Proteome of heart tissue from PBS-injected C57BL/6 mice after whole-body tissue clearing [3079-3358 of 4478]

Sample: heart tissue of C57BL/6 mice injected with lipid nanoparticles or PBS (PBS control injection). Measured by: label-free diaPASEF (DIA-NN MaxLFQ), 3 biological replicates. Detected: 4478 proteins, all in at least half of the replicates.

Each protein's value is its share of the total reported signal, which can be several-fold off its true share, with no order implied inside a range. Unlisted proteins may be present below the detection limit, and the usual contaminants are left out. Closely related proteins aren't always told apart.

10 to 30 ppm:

| gene name | accession | protein |
| --- | --- | --- |
| Aaas | P58742 | Aladin |
| Abcg2 | Q7TMS5 | Broad substrate specificity ATP-binding cassette transporter ABCG2 |
| Acat2 | Q8CAY6 | Acetyl-CoA acetyltransferase, cytosolic |
| Acin1 | Q9JIX8 | Apoptotic chromatin condensation inducer in the nucleus |
| Acp5 | Q05117 | Tartrate-resistant acid phosphatase type 5 |
| Actr1b | Q8R5C5 | Beta-centractin |
| Adprh | P54923 | ADP-ribosylhydrolase ARH1 |
| Aifm2 | Q8BUE4 | Ferroptosis suppressor protein 1 |
| Akr1a1 | Q9JII6 | Aldo-keto reductase family 1 member A1 |
| Alad | P10518 | Delta-aminolevulinic acid dehydratase |
| Aldh16a1 | Q571I9 | Aldehyde dehydrogenase family 16 member A1 |
| Alg8 | Q6P8H8 | Dolichyl pyrophosphate Glc1Man9GlcNAc2 alpha-1,3-glucosyltransferase |
| Anapc1 | P53995 | Anaphase-promoting complex subunit 1 |
| Ankrd29 | D3YVV3 | Ankyrin repeat domain 29 |
| Aox3 | G3X982 | Aldehyde oxidase 3 |
| Apbb1ip | Q8R5A3 | Amyloid beta A4 precursor protein-binding family B member 1-interacting protein |
| Apeh | Q8R146 | Acylamino-acid-releasing enzyme |
| Apoc1 | P34928 | Apolipoprotein C-I |
| App | P12023 | Amyloid-beta precursor protein |
| Araf | P04627 | Serine/threonine-protein kinase A-Raf |
| Arap1 | Q4LDD4 | Arf-GAP with Rho-GAP domain, ANK repeat and PH domain-containing protein 1 |
| Armc8 | Q9DBR3 | Armadillo repeat-containing protein 8 |
| Arvcf | P98203 | Splicing regulator ARVCF |
| Asah1 | Q9WV54 | Acid ceramidase |
| Atat1 | Q8K341 | Alpha-tubulin N-acetyltransferase 1 |
| Atg16l1 | Q8C0J2 | Autophagy-related protein 16-1 |
| Atg5 | Q99J83 | Autophagy protein 5 |
| Atg9a | Q68FE2 | Autophagy-related protein 9A |
| Atp6v0d1 | P51863 | V-type proton ATPase subunit d 1 |
| Atp6v1f | Q9D1K2 | V-type proton ATPase subunit F |
| Atp6v1h | Q8BVE3 | V-type proton ATPase subunit H |
| Bak1 | O08734 | Bcl-2 homologous antagonist/killer |
| Becn1 | O88597 | Beclin-1 |
| Bub3 | Q9WVA3 | Mitotic checkpoint protein BUB3 |
| C8a | Q8K182 | Complement component C8 alpha chain |
| Capza1 | P47753 | F-actin-capping protein subunit alpha-1 |
| Carhsp1 | Q9CR86 | Calcium-regulated heat stable protein 1 |
| Ccdc186 | Q8C9S4 | Coiled-coil domain-containing protein 186 |
| Ccn2 | P29268 | CCN family member 2 |
| Cd200 | O54901 | OX-2 membrane glycoprotein |
| Cdk9 | Q99J95 | Cyclin-dependent kinase 9 |
| CEFIP | D3Z1D3 | Cardiac-enriched FHL2-interacting protein |
| Cfap418 | Q3UJP5 | Cilia- and flagella-associated protein 418 |
| Cfdp1 | O88271 | Craniofacial development protein 1 |
| Cggbp1 | Q8BHG9 | CGG triplet repeat-binding protein 1 |
| Chlsn | Q9CXL3 | Cholesin |
| Chm | Q9QXG2 | Rab proteins geranylgeranyltransferase component A 1 |
| Chmp3 | Q9CQ10 | Charged multivesicular body protein 3 |
| Ciao3 | Q7TMW6 | Cytosolic iron-sulfur assembly component 3 |
| Clptm1 | Q8VBZ3 | Putative lipid scramblase CLPTM1 |
| Cnn2 | Q08093 | Calponin-2 |
| Cog7 | Q3UM29 | Conserved oligomeric Golgi complex subunit 7 |
| Coq8b | Q566J8 | Atypical kinase COQ8B, mitochondrial |
| Coro1b | Q9WUM3 | Coronin-1B |
| Cpa2 | Q504N0 | Carboxypeptidase A2 |
| Csnk1g1 | Q8BTH8 | Casein kinase I isoform gamma-1 |
| Cttnbp2nl | Q99LJ0 | CTTNBP2 N-terminal-like protein |
| Cuedc2 | Q9CXX9 | CUE domain-containing protein 2 |
| Cul9/Cul7 | Q80TT8 | Cullin-9 |
| Cuta | Q9CQ89 | Protein CutA |
| Cyp2c23 | E9Q5K4 | Cytochrome P450 2C44 |
| Cyp2c54 | Q6XVG2 | Cytochrome P450 2C54 |
| Cyp2c69 | E9PXC3 | Cytochrome P450, family 2, subfamily c, polypeptide 69 |
| Cyp2s1 | Q9DBX6 | Cytochrome P450 2S1 |
| Cyp4a14 | O35728 | Cytochrome P450 4A14 |
| Dclk1 | Q9JLM8 | Serine/threonine-protein kinase DCLK1 |
| Dcun1d1 | Q9QZ73 | DCN1-like protein 1 |
| Ddi2 | A2ADY9 | Protein DDI1 homolog 2 |
| Ddx18 | Q8K363 | ATP-dependent RNA helicase DDX18 |
| Dennd10 | Q9D8N2 | DENN domain-containing protein 10 |
| Dnajb12 | Q9QYI4 | DnaJ homolog subfamily B member 12 |
| Dock1 | Q8BUR4 | Dedicator of cytokinesis protein 1 |
| Dock7 | Q8R1A4 | Dedicator of cytokinesis protein 7 |
| Dock8 | Q8C147 | Dedicator of cytokinesis protein 8 |
| Dpys | Q9EQF5 | Dihydropyrimidinase |
| Drg1 | P32233 | Developmentally-regulated GTP-binding protein 1 |
| Dusp23 | Q6NT99 | Dual specificity protein phosphatase 23 |
| Dync2h1 | Q45VK7 | Cytoplasmic dynein 2 heavy chain 1 |
| Eef1akmt1 | Q9CY45 | EEF1A lysine methyltransferase 1 |
| Efnb3 | O35393 | Ephrin-B3 |
| Ehbp1 | Q69ZW3 | EH domain-binding protein 1 |
| Eif4b | Q8BGD9 | Eukaryotic translation initiation factor 4B |
| Entpd2 | O55026 | Ectonucleoside triphosphate diphosphohydrolase 2 |
| Erp44 | Q9D1Q6 | Endoplasmic reticulum resident protein 44 |
| Exoc3 | Q6KAR6 | Exocyst complex component 3 |
| Ext2 | P70428 | Exostosin-2 |
| Fam114a2 | Q8VE88 | Protein FAM114A2 |
| Fam50a | Q9WV03 | Protein FAM50A |
| Farp1 | F8VPU2 | FERM, ARHGEF and pleckstrin domain-containing protein 1 |
| Fbln2 | P37889 | Fibulin-2 |
| Fbxo22 | Q78JE5 | F-box only protein 22 |
| Fkbp5 | Q64378 | Peptidyl-prolyl cis-trans isomerase FKBP5 |
| Fmnl1 | Q9JL26 | Formin-like protein 1 |
| Fmo3 | P97501 | Flavin-containing monooxygenase 3 |
| Focad | A2AKG8 | Focadhesin |
| Gabarapl2 | P60521 | Gamma-aminobutyric acid receptor-associated protein-like 2 |
| Gbp2 | Q9Z0E6 | Guanylate-binding protein 2 |
| Gbp7 | Q91Z40 | Guanylate-binding protein 7 |
| Gclc | P97494 | Glutamate--cysteine ligase catalytic subunit |
| Ggct | Q9D7X8 | Gamma-glutamylcyclotransferase |
| Gltp | Q9JL62 | Glycolipid transfer protein |
| Gna12 | P27600 | Guanine nucleotide-binding protein subunit alpha-12 |
| Golim4 | Q8BXA1 | Golgi integral membrane protein 4 |
| Grk2 | Q99MK8 | Beta-adrenergic receptor kinase 1 |
| Gsk3a | Q2NL51 | Glycogen synthase kinase-3 alpha |
| Gtf3c1 | Q8K284 | General transcription factor 3C polypeptide 1 |
| H2-Q8 | P14430 | H-2 class I histocompatibility antigen, Q8 alpha chain |
| Hbs1l | Q69ZS7 | HBS1-like protein |
| Hck | P08103 | Tyrosine-protein kinase HCK |
| Hnrnpa1 | P49312 | Heterogeneous nuclear ribonucleoprotein A1 |
| Hnrnpab | Q99020 | Heterogeneous nuclear ribonucleoprotein A/B |
| Hs2st1 | Q8R3H7 | Heparan sulfate 2-O-sulfotransferase 1 |
| Hsdl1 | Q8BTX9 | Inactive hydroxysteroid dehydrogenase-like protein 1 |
| Ifi44 | Q8BV66 | Interferon-induced protein 44 |
| Ifih1 | Q8R5F7 | Interferon-induced helicase C domain-containing protein 1 |
| Ifit1 | Q64282 | Antiviral innate immune response effector IFIT1 |
| Ifit2 | Q64112 | Interferon-induced protein with tetratricopeptide repeats 2 |
| Inhca | Q9DBD0 | Inhibitor of carbonic anhydrase |
| Inpp4a | Q9EPW0 | Inositol polyphosphate-4-phosphatase type I A |
| Inpp5a | Q7TNC9 | Inositol polyphosphate-5-phosphatase A |
| Inpp5d | Q9ES52 | Phosphatidylinositol 3,4,5-trisphosphate 5-phosphatase 1 |
| Itga3 | Q62470 | Integrin alpha-3 |
| Itgb2 | P11835 | Integrin beta-2 |
| Kctd12b | Q8C7J6 | Potassium channel tetramerisation domain containing 12b |
| Kmo | Q91WN4 | Kynurenine 3-monooxygenase |
| Larp7 | Q05CL8 | La-related protein 7 |
| Lrpap1 | P55302 | Alpha-2-macroglobulin receptor-associated protein |
| Map1s | Q8C052 | Microtubule-associated protein 1S |
| Map3k5 | O35099 | Mitogen-activated protein kinase kinase kinase 5 |
| Mapk12 | O08911 | Mitogen-activated protein kinase 12 |
| Mapk9 | Q9WTU6 | Mitogen-activated protein kinase 9 |
| Mapkapk2 | P49138 | MAP kinase-activated protein kinase 2 |
| Mast4 | Q811L6 | Microtubule-associated serine/threonine-protein kinase 4 |
| Matn2 | O08746 | Matrilin-2 |
| Matr3 | Q8K310 | Matrin-3 |
| Mbd2 | Q9Z2E1 | Methyl-CpG-binding domain protein 2 |
| Mbl2 | P41317 | Mannose-binding protein C |
| Mcm7 | Q61881 | DNA replication licensing factor MCM7 |
| Mcrip2 | Q9CQB2 | MAPK regulated corepressor interacting protein 2 |
| Mgst3 | Q9CPU4 | Glutathione S-transferase 3, mitochondrial |
| Mon2 | Q80TL7 | Protein MON2 homolog |
| Mospd2 | Q9CWP6 | Motile sperm domain-containing protein 2 |
| Mpp1 | P70290 | 55 kDa erythrocyte membrane protein |
| Mrpl11 | Q9CQF0 | Large ribosomal subunit protein uL11m |
| Mrps16 | Q9CPX7 | Small ribosomal subunit protein bS16m |
| Mrps27 | Q8BK72 | Small ribosomal subunit protein mS27 |
| Mrps6 | P58064 | Small ribosomal subunit protein bS6m |
| Mrto4 | Q9D0I8 | mRNA turnover protein 4 homolog |
| Msi2 | Q920Q6 | RNA-binding protein Musashi homolog 2 |
| Mta1 | Q8K4B0 | Metastasis-associated protein MTA1 |
| Mtif2 | Q91YJ5 | Translation initiation factor IF-2, mitochondrial |
| Mtpn | P62774 | Myotrophin |
| Mtr | A6H5Y3 | Methionine synthase |
| Myd88 | P22366 | Myeloid differentiation primary response protein MyD88 |
| Ncoa5 | Q91W39 | Nuclear receptor coactivator 5 |
| Ngly1 | Q9JI78 | Peptide-N(4)-(N-acetyl-beta-glucosaminyl)asparagine amidase |
| Nherf1 | P70441 | Na(+)/H(+) exchange regulatory cofactor NHE-RF1 |
| Nos3 | P70313 | Nitric oxide synthase 3 |
| Npc2 | Q9Z0J0 | NPC intracellular cholesterol transporter 2 |
| Nrp2 | O35375 | Neuropilin-2 |
| Nsun2 | Q1HFZ0 | RNA cytosine C(5)-methyltransferase NSUN2 |
| Nub1 | P54729 | NEDD8 ultimate buster 1 |
| Nudt5 | Q9JKX6 | ADP-sugar pyrophosphatase |
| Oard1 | Q8R5F3 | ADP-ribose glycohydrolase OARD1 |
| Obp1a | Q9D3H2 | Odorant-binding protein 1a |
| Ociad2 | Q9D8W7 | OCIA domain-containing protein 2 |
| Pacs2 | Q3V3Q7 | Phosphofurin acidic cluster sorting protein 2 |
| Pars2 | Q8CFI5 | Probable proline--tRNA ligase, mitochondrial |
| Pdgfrb | P05622 | Platelet-derived growth factor receptor beta |
| Pdia5 | Q921X9 | Protein disulfide-isomerase A5 |
| Pdp1 | Q3UV70 | [Pyruvate dehydrogenase [acetyl-transferring]]-phosphatase 1, mitochondrial |
| Pgm3 | Q9CYR6 | Phosphoacetylglucosamine mutase |
| Phldb2 | Q8K1N2 | Pleckstrin homology-like domain family B member 2 |
| Pigk | Q9CXY9 | GPI-anchor transamidase |
| Pin1 | Q9QUR7 | Peptidyl-prolyl cis-trans isomerase NIMA-interacting 1 |
| Pitpnb | P53811 | Phosphatidylinositol transfer protein beta isoform |
| Pkn2 | Q8BWW9 | Serine/threonine-protein kinase N2 |
| Plbd1 | Q8VCI0 | Phospholipase B-like 1 |
| Plcb3 | P51432 | 1-phosphatidylinositol 4,5-bisphosphate phosphodiesterase beta-3 |
| Plcb4 | Q91UZ1 | 1-phosphatidylinositol 4,5-bisphosphate phosphodiesterase |
| Plekha5 | E9Q6H8 | Pleckstrin homology domain containing, family A member 5 |
| Plekha6 | Q7TQG1 | Pleckstrin homology domain-containing family A member 6 |
| Plekha7 | Q3UIL6 | Pleckstrin homology domain-containing family A member 7 |
| Pm20d1 | Q8C165 | N-fatty-acyl-amino acid synthase/hydrolase PM20D1 |
| Pnliprp1 | Q5BKQ4 | Inactive pancreatic lipase-related protein 1 |
| Pold1 | P52431 | DNA polymerase delta catalytic subunit |
| Polr2b | Q8CFI7 | DNA-directed RNA polymerase II subunit RPB2 |
| Pon1 | P52430 | Serum paraoxonase/arylesterase 1 |
| Ppfibp1 | Q8C8U0 | Liprin-beta-1 |
| Ppfibp2/Ppfibp1 | O35711 | Liprin-beta-2 |
| Ppic | P30412 | Peptidyl-prolyl cis-trans isomerase C |
| Ppil4 | Q9CXG3 | Peptidyl-prolyl cis-trans isomerase-like 4 |
| Ppm1f | Q8CGA0 | Protein phosphatase 1F |
| Ppm1g | Q61074 | Protein phosphatase 1G |
| Prkcd | P28867 | Protein kinase C delta type |
| Prkce | P16054 | Protein kinase C epsilon type |
| Psat1 | Q99K85 | Phosphoserine aminotransferase |
| Psmb10 | O35955 | Proteasome subunit beta type-10 |
| Pspc1 | Q8R326 | Paraspeckle component 1 |
| Ptbp3 | Q8BHD7 | Polypyrimidine tract-binding protein 3 |
| Ptpn23 | Q6PB44 | Tyrosine-protein phosphatase non-receptor type 23 |
| Ptpn9 | O35239 | Tyrosine-protein phosphatase non-receptor type 9 |
| Ptpra | P18052 | Receptor-type tyrosine-protein phosphatase alpha |
| Ptprf | A2A8L5 | Receptor-type tyrosine-protein phosphatase F |
| Ptrh2 | Q8R2Y8 | Peptidyl-tRNA hydrolase 2, mitochondrial |
| Rab4b | Q91ZR1 | Ras-related protein Rab-4B |
| Rbfox2/Rbfox1 | Q8BP71 | RNA binding protein fox-1 homolog 2 |
| Rbm12 | Q8R4X3 | RNA-binding protein 12 |
| Rbm20 | Q3UQS8 | RNA-binding protein 20 |
| Reg1 | P43137 | Lithostathine-1 |
| Rela | Q04207 | Transcription factor p65 |
| Rgl2 | Q61193 | Ral guanine nucleotide dissociation stimulator-like 2 |
| Rnf14 | Q9JI90 | E3 ubiquitin-protein ligase RNF14 |
| Rps6ka1 | P18653 | Ribosomal protein S6 kinase alpha-1 |
| Rps6ka4 | Q9Z2B9 | Ribosomal protein S6 kinase alpha-4 |
| Rsl1d1 | Q8BVY0 | Ribosomal L1 domain-containing protein 1 |
| Rtf1 | A2AQ19 | RNA polymerase-associated protein RTF1 homolog |
| Sbf1 | Q6ZPE2 | Myotubularin-related protein 5 |
| Scfd1 | Q8BRF7 | Sec1 family domain-containing protein 1 |
| Scgb2b26 | Q8JZX1 | ABPBG26 |
| Sec24a | Q3U2P1 | Protein transport protein Sec24A |
| Selenop | P70274 | Selenoprotein P |
| Serpina1e | Q00898 | Alpha-1-antitrypsin 1-5 |
| Sestd1 | Q80UK0 | SEC14 domain and spectrin repeat-containing protein 1 |
| Sf1 | Q64213 | Splicing factor 1 |
| Sf3a1 | Q8K4Z5 | Splicing factor 3A subunit 1 |
| Sf3a3 | Q9D554 | Splicing factor 3A subunit 3 |
| Shroom3 | Q9QXN0 | Protein Shroom3 |
| Slc12a4 | Q9JIS8 | Solute carrier family 12 member 4 |
| Slc20a2 | Q80UP8 | Sodium-dependent phosphate transporter 2 |
| Slc4a3 | P16283 | Anion exchange protein 3 |
| Slco2a1 | Q9EPT5 | Solute carrier organic anion transporter family member 2A1 |
| Slfn5 | Q8CBA2 | Schlafen family member 5 |
| Snrnp40 | Q6PE01 | U5 small nuclear ribonucleoprotein 40 kDa protein |
| Snx4 | Q91YJ2 | Sorting nexin-4 |
| Sort1 | Q6PHU5 | Sortilin |
| Srp54 | P14576 | Signal recognition particle subunit SRP54 |
| Srp9 | P49962 | Signal recognition particle 9 kDa protein |
| Srsf9 | Q9D0B0 | Serine/arginine-rich splicing factor 9 |
| Ssb | P32067 | Lupus La protein homolog |
| Stambp | Q9CQ26 | STAM-binding protein |
| Stim1 | P70302 | Stromal interaction molecule 1 |
| Stk24 | Q99KH8 | Serine/threonine-protein kinase 24 |
| Stk38l | Q7TSE6 | Serine/threonine-protein kinase 38-like |
| Surf4 | Q64310 | Surfeit locus protein 4 |
| Sypl2 | O89104 | Synaptophysin-like protein 2 |
| Taok1 | Q5F2E8 | Serine/threonine-protein kinase TAO1 |
| Taok3 | Q8BYC6 | Serine/threonine-protein kinase TAO3 |
| Tap2 | P36371 | Antigen peptide transporter 2 |
| Tbc1d17 | Q8BYH7 | TBC1 domain family member 17 |
| Tcp11l2 | Q8K1H7 | T-complex protein 11-like protein 2 |
| Tdrd7 | Q8K1H1 | Tudor domain-containing protein 7 |
| Thbd | P15306 | Thrombomodulin |
| Tial1 | P70318 | Nucleolysin TIAR |
| Timm13 | P62075 | Mitochondrial import inner membrane translocase subunit Tim13 |
| Tktl1 | Q99MX0 | Transketolase-like protein 1 |
| Tmem106b | Q80X71 | Transmembrane protein 106B |
| Tnks1bp1 | P58871 | 182 kDa tankyrase-1-binding protein |
| Tppp | Q7TQD2 | Tubulin polymerization-promoting protein |
| Traf7 | Q922B6 | E3 ubiquitin-protein ligase TRAF7 |
| Trappc1 | Q5NCF2 | Trafficking protein particle complex subunit 1 |
| Ttc7b | E9Q6P5 | Tetratricopeptide repeat protein 7B |
| Tut7 | Q5BLK4 | Terminal uridylyltransferase 7 |
| Txlng | Q8BHN1 | Gamma-taxilin |
| Txndc12 | Q9CQU0 | Thioredoxin domain-containing protein 12 |
| Uba5 | Q8VE47 | Ubiquitin-like modifier-activating enzyme 5 |
| Ube2r2 | Q6ZWZ2 | Ubiquitin-conjugating enzyme E2 R2 |
| Ugt1a7 | Q6ZQM8 | UDP-glucuronosyltransferase 1A7 |
| Urod | P70697 | Uroporphyrinogen decarboxylase |
| Usp39 | Q3TIX9 | Ubiquitin carboxyl-terminal hydrolase 39 |
| Vcpip1 | Q8CDG3 | Deubiquitinating protein VCPIP1 |
| Vps26c | O35075 | Vacuolar protein sorting-associated protein 26C |
| Vps33b | P59016 | Vacuolar protein sorting-associated protein 33B |
| Vps39 | Q8R5L3 | Vam6/Vps39-like protein |
| Wdr26 | Q8C6G8 | WD repeat-containing protein 26 |
| Xpnpep2 | B1AVD1 | Xaa-Pro aminopeptidase 2 |
| Xrn1 | P97789 | 5'-3' exoribonuclease 1 |
| Zc2hc1a | Q8BJH1 | Zinc finger C2HC domain-containing protein 1A |
| Zc3h7b | F8VPP8 | Zinc finger CCCH type containing 7B |
| Zfpl1 | Q9DB43 | Zinc finger protein-like 1 |